**GLYMA_02G049500 – Peptidyl-prolyl cis-trans isomerase in Glycine max**

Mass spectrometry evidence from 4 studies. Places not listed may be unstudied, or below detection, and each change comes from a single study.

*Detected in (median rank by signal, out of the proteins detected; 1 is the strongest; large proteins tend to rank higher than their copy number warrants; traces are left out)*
alternative protein food  no. 1900 of 4300 (1 study)
seed  no. 1800 of 3500 (1 study)
root  no. 3200 of 5500 (1 study)
leaf  no. 4200 of 7200 (1 study)